## Pgp – Glycerol-3-phosphate phosphatase in Mus musculus (entries 1 to 209 of 419)

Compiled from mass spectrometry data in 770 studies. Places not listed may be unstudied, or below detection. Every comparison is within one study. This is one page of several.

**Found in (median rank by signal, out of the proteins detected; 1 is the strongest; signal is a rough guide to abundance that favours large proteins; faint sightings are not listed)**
  round spermatids	no. 59 of 6100 (2 studies, 30 to 88)
  testis	no. 86 of 4800 (10 studies, middle half 47 to 260)
  midbrain	no. 110 of 5100 (1 study)
  rectus femoris muscle	no. 300 of 2700 (1 study)
  reticulocytes	no. 270 of 2000 (1 study)
  feces (Mus musculus with microbial community)	no. 83 of 170 (1 study)
  soleus muscle	no. 410 of 3500 (8 studies, middle half 370 to 620)
  sperm	no. 450 of 4200 (3 studies, 340 to 480)
  GT1-7 cells	no. 430 of 3700 (1 study)
  gastrocnemius muscle	no. 370 of 2700 (7 studies, 68 to 840)
  large intestine	no. 610 of 7300 (1 study)
  small intestine	no. 570 of 6000 (2 studies, 410 to 730)
  muscle	no. 430 of 3500 (3 studies, 420 to 620)
  submandibular gland	no. 460 of 3900 (1 study)
  granulosa cells	no. 440 of 3200 (1 study)
  kidney glomerulus	no. 740 of 8800 (1 study)
  gonadal adipose tissue	no. 690 of 6400 (1 study)
  seminal vesicle	no. 210 of 560 (1 study)
  triceps brachii muscle	no. 400 of 2000 (1 study)
  spermatocytes	no. 740 of 7000 (1 study)
  extensor digitorum longus muscle	no. 520 of 3400 (2 studies, 320 to 720)
  sciatic nerve	no. 660 of 5500 (6 studies, 500 to 900)
  nucleus pulposus	no. 590 of 4300 (1 study)
  pancreatic cancer organoids	no. 660 of 5100 (1 study)
  sublingual gland	no. 580 of 3900 (1 study)
  quadriceps muscle	no. 520 of 3100 (3 studies, 500 to 1200)
  late 2-cell embryo	no. 690 of 5200 (2 studies, 690 to 700)
  right atrium	no. 720 of 5500 (2 studies, 520 to 910)
  left atrium	no. 710 of 5300 (2 studies, 550 to 880)
  peripheral nerve	no. 540 of 2900 (1 study)
  spermatogonia	no. 770 of 5900 (2 studies, 750 to 790)
  intestinal epithelial cells	no. 860 of 7300 (1 study)
  MII oocytes	no. 740 of 5200 (3 studies, 640 to 870)
  Hoxb8-derived neutrophils	no. 650 of 3900 (1 study)
  spinal cord	no. 590 of 3300 (5 studies, 220 to 1000)
  tibialis anterior muscle	no. 460 of 1900 (4 studies, 370 to 610)
  left ventricle	no. 720 of 4600 (7 studies, 210 to 950)
  subcutaneous adipose tissue	no. 850 of 6200 (2 studies, 340 to 1400)
  skeletal muscle	no. 620 of 3200 (16 studies, middle half 390 to 1000)
  late 1-cell embryo	no. 820 of 5200 (2 studies, 750 to 890)
  jejunum	no. 840 of 5400 (3 studies, 300 to 880)
  visceral adipose tissue	no. 940 of 6300 (2 studies, 270 to 1600)
  lung neutrophils	no. 750 of 4000 (2 studies, 650 to 860)
  dentate gyrus	no. 740 of 3800 (2 studies, 550 to 920)
  olfactory bulb	no. 730 of 3600 (3 studies, 540 to 1000)
  bone marrow neutrophils	no. 760 of 4000 (3 studies, 560 to 1000)
  prefrontal cortex	no. 910 of 5600 (4 studies, 840 to 1300)
  intestine	no. 940 of 6000 (4 studies, 330 to 2300)
  right ventricle	no. 840 of 4800 (4 studies, 600 to 930)
  spleen	no. 980 of 6300 (12 studies, middle half 920 to 1400)
  MEF cells	no. 880 of 5100 (1 study)
  neuroblastoma tumor	no. 1100 of 8200 (2 studies, 940 to 1300)
  striatum	no. 890 of 4900 (10 studies, middle half 740 to 1200)
  brainstem	no. 890 of 5000 (2 studies, 850 to 930)
  colonic mucus	no. 500 of 1500 (1 study)
  pancreatic beta cells	no. 670 of 2700 (2 studies, 410 to 920)
  corpus callosum	no. 920 of 5100 (2 studies, 820 to 1000)
  diaphragm	no. 1000 of 6100 (1 study)
  aorta	no. 820 of 4000 (4 studies, 88 to 1300)
  oocytes	no. 670 of 2600 (6 studies, 360 to 810)
  ventral tegmental area	no. 740 of 3200 (1 study)
  Hoxb8 progenitor cells	no. 910 of 4800 (1 study)
  leukemia stem cells	no. 1000 of 6100 (2 studies, 970 to 1100)
  Hepa 1-6 cells	no. 1000 of 6100 (2 studies, 840 to 1200)
  hippocampus	no. 860 of 4200 (45 studies, middle half 630 to 1100)
  retinal progenitor cells	no. 930 of 4700 (1 study)
  hypothalamus	no. 850 of 3900 (9 studies, middle half 720 to 980)
  heart	no. 840 of 3800 (30 studies, middle half 750 to 1100)
  brain	no. 910 of 4400 (46 studies, middle half 760 to 1300)
  skin fibroblasts	no. 1000 of 5400 (1 study)
  thymus	no. 1200 of 7800 (3 studies, 1100 to 1700)
  saliva	no. 730 of 2700 (1 study)
  subcutaneous white adipose tissue	no. 1100 of 6100 (3 studies, 820 to 1300)
  distal colon	no. 1100 of 6000 (1 study)
  inhibitory forebrain neurons	no. 870 of 3800 (1 study)
  cardiomyocytes	no. 890 of 3900 (2 studies, 720 to 1100)
  cortex	no. 720 of 2500 (5 studies, 350 to 940)
  proximal colon	no. 1100 of 5900 (1 study)
  γδT17 cells	no. 1100 of 6100 (1 study)
  thalamus	no. 1000 of 5200 (2 studies, 610 to 1400)
  prostate	no. 800 of 3100 (2 studies, 760 to 840)
  cerebellum	no. 870 of 3600 (11 studies, middle half 740 to 980)
  spinal cord macrophages	no. 1300 of 8400 (1 study)
  morula	no. 710 of 2400 (4 studies, 550 to 870)
  stomach	no. 1300 of 7700 (3 studies, 1100 to 1800)
  cecum	no. 950 of 4200 (1 study)
  forebrain	no. 1000 of 4700 (2 studies, 650 to 1400)
  frontal cortex	no. 960 of 4200 (3 studies, 920 to 1000)
  marginal zone B cells	no. 1000 of 4900 (1 study)
  splenic marginal zone B cells	no. 1000 of 4900 (1 study)
  activated T cells	no. 700 of 2300 (1 study)
  medial prefrontal cortex	no. 720 of 2400 (1 study)
  8-cell embryo	no. 650 of 1900 (4 studies, 540 to 770)
  cochlea	no. 540 of 1300 (1 study)
  germinal vesicle oocytes	no. 920 of 3800 (2 studies, 810 to 1000)
  lung fibroblasts	no. 1300 of 7100 (1 study)
  cerebral cortex	no. 1100 of 4800 (14 studies, middle half 820 to 1300)
  C2C12 cells	no. 1200 of 6100 (2 studies, 970 to 1400)
  medial forebrain bundle	no. 600 of 1500 (1 study)
  N9 microglia	no. 1200 of 6300 (1 study)
  intestinal organoids	no. 1100 of 4600 (3 studies, 580 to 1200)
  RAW264.7 cells	no. 1100 of 5300 (3 studies, 860 to 2300)
  NSC-34 cells	no. 1300 of 6300 (1 study)
  colon	no. 910 of 3300 (12 studies, middle half 760 to 1100)
  C2C12 myotubes	no. 970 of 3700 (4 studies, 710 to 2900)
  orthotopic ovarian tumor	no. 490 of 930 (1 study)
  small intestine epithelium	no. 1000 of 4200 (2 studies, 830 to 1300)
  glomeruli	no. 1600 of 9700 (1 study)
  feces (microbial community with Mus musculus)	no. 440 of 750 (1 study)
  calvarial osteoblasts	no. 1100 of 4800 (1 study)
  cerebrospinal fluid	no. 710 of 1900 (4 studies, 590 to 910)
  MPC3 cells	no. 820 of 2500 (1 study)
  pancreatic cancer cells	no. 1400 of 7100 (1 study)
  Paneth cells	no. 1100 of 4600 (1 study)
  ventral mesencephalon	no. 630 of 1500 (1 study)
  epididymal white adipose tissue	no. 1200 of 4800 (5 studies, 920 to 1400)
  bEnd.3 cells	no. 1200 of 5300 (2 studies, 1100 to 1400)
  bone marrow	no. 1100 of 4400 (4 studies, 330 to 1300)
  heart infarct border zone	no. 900 of 2900 (1 study)
  heart left ventricle	no. 850 of 2500 (8 studies, middle half 830 to 1100)
  Paneth cells (Mus musculus with Salmonella enterica)	no. 1100 of 4600 (1 study)
  embryo	no. 1200 of 5400 (2 studies, 1000 to 1500)
  Purkinje cells	no. 870 of 2600 (1 study)
  neocortex	no. 1200 of 5100 (1 study)
  J774A.1 cells	no. 1300 of 5900 (1 study)
  cardiac outflow tract	no. 1300 of 6200 (1 study)
  forebrain excitatory neurons	no. 1200 of 4700 (1 study)
  4-cell embryo	no. 710 of 1700 (4 studies, 540 to 780)
  retina	no. 960 of 3100 (15 studies, middle half 810 to 1200)
  glomerulus	no. 1200 of 5100 (4 studies, 810 to 2900)
  Ba/F3 cells	no. 1200 of 4900 (3 studies, 1200 to 1800)
  CLU177 cells	no. 1100 of 4100 (1 study)
  ovary	no. 1400 of 6900 (2 studies, 1300 to 1600)
  renal proximal tubule cells	no. 780 of 2000 (1 study)
  2-cell embryo	no. 750 of 1800 (2 studies, 740 to 760)
  AML cells	no. 1300 of 5600 (1 study)
  1-cell embryo	no. 780 of 2000 (2 studies, 710 to 850)
  lung	no. 1300 of 5700 (19 studies, middle half 960 to 1700)
  caudate putamen	no. 670 of 1500 (1 study)
  pancreatic epithelial cells	no. 1300 of 5400 (1 study)
  brown adipose tissue	no. 1100 of 3800 (12 studies, middle half 780 to 1100)
  adipose tissue	no. 1400 of 6500 (1 study)
  Neuro-2a cells	no. 1500 of 6900 (3 studies, 1200 to 4300)
  mammary tumor cells	no. 950 of 2800 (2 studies, 340 to 1500)
  blood plasma	no. 640 of 1200 (4 studies, 530 to 770)
  pancreatic islets	no. 1400 of 5900 (5 studies, 870 to 1600)
  lymph node T cells	no. 1500 of 7000 (1 study)
  splenic red pulp macrophages	no. 1500 of 6400 (1 study)
  Pfa1 cells	no. 1200 of 4100 (1 study)
  bone marrow monocytes	no. 1200 of 4100 (1 study)
  blastocyst	no. 1200 of 4300 (4 studies, 1100 to 1400)
  spleen B cells	no. 1400 of 5900 (2 studies, 1200 to 1700)
  paw skin	no. 1500 of 6900 (2 studies)
  bone marrow pro/pre-B cells	no. 1200 of 4200 (1 study)
  lens fiber cells	no. 900 of 2300 (1 study)
  kidney	no. 1300 of 5100 (25 studies, middle half 1200 to 1700)
  CD4+ T cells	no. 1500 of 6600 (8 studies, middle half 1200 to 1800)
  spinal cord neural stem cells	no. 1400 of 5400 (1 study)
  Th2 cells	no. 1600 of 7200 (2 studies, 1200 to 2100)
  cortical astrocytes	no. 1500 of 6500 (1 study)
  bone marrow inflammatory monocytes	no. 1600 of 6700 (1 study)
  cytotoxic T cells	no. 1600 of 6600 (5 studies, 1200 to 2000)
  neural progenitor cells	no. 1300 of 4600 (2 studies, 1200 to 1500)
  colon (Mus musculus with Citrobacter rodentium)	no. 1300 of 4700 (1 study)
  astrocytes	no. 1600 of 6800 (2 studies, 1200 to 2000)
  NIH-3T3 cells	no. 1300 of 4300 (9 studies, middle half 800 to 1500)
  embryonic fibroblasts	no. 1400 of 5300 (22 studies, middle half 1100 to 1700)
  pancreas	no. 1600 of 7000 (3 studies, 1400 to 1700)
  blood progenitor cells	no. 1800 of 8300 (1 study)
  cultured microglia	no. 1700 of 7000 (1 study)
  lacrimal gland	no. 750 of 1500 (1 study)
  BMA3.1A7 cells	no. 1500 of 5500 (1 study)
  LM3 cells	no. 1500 of 5800 (1 study)
  CD8+ T cells	no. 1600 of 6500 (15 studies, middle half 1400 to 2000)
  MutuDC cells	no. 1600 of 6400 (1 study)
  neural retina	no. 1600 of 6200 (2 studies, 1400 to 1700)
  femur	no. 1200 of 3700 (2 studies, 600 to 1800)
  ileum	no. 1200 of 3800 (2 studies, 970 to 1500)
  hippocampal neurons	no. 1700 of 7300 (2 studies, 980 to 2400)
  flexor digitorum brevis muscle	no. 820 of 1700 (1 study)
  ML-1 cells	no. 1700 of 7000 (1 study)
  thoracic aorta	no. 1800 of 7900 (1 study)
  metaphase II oocytes	no. 830 of 1600 (1 study)
  bone marrow-derived macrophages	no. 1500 of 5100 (11 studies, middle half 1200 to 1900)
  preCFU-E bone marrow progenitors	no. 1400 of 4400 (1 study)
  blood myeloid cells	no. 1600 of 6000 (1 study)
  NCU10K cells	no. 1200 of 3600 (1 study)
  Th17 cells	no. 1400 of 4600 (2 studies, 1100 to 1800)
  MIN6 cells	no. 1600 of 5600 (2 studies, 1100 to 2100)
  dorsal root ganglion	no. 1900 of 7900 (3 studies, 1000 to 3500)
  motor cortex	no. 970 of 2100 (1 study)
  liver	no. 1500 of 5100 (78 studies, middle half 1300 to 1800)
  preosteoclasts	no. 1600 of 5600 (1 study)
  BV-2 cells	no. 1700 of 6100 (4 studies, 1100 to 2400)
  fibroblasts	no. 1700 of 6400 (2 studies, 1600 to 1900)
  brain endothelial cells	no. 1400 of 4300 (5 studies, 1200 to 2100)
  nucleus accumbens	no. 900 of 1700 (4 studies, 650 to 1000)
  forearm bone	no. 1700 of 6400 (1 study)
  colon epithelial cells	no. 1700 of 5800 (4 studies, 1400 to 2200)
  AML12 cells	no. 1400 of 4100 (3 studies, 1100 to 1600)
  podocytes	no. 1900 of 7400 (1 study)
  somites	no. 1900 of 7500 (1 study)
  muscle-tendon junction	no. 1300 of 3400 (1 study)
  B16-F10 cells	no. 1900 of 7400 (1 study)
  hepatoma cells	no. 2100 of 8600 (1 study)
  primary myoblasts	no. 1700 of 6000 (1 study)
  anterior presomitic mesoderm	no. 1900 of 7500 (1 study)
  preMegE bone marrow progenitors	no. 1500 of 4200 (1 study)
  posterior presomitic mesoderm	no. 1900 of 7400 (1 study)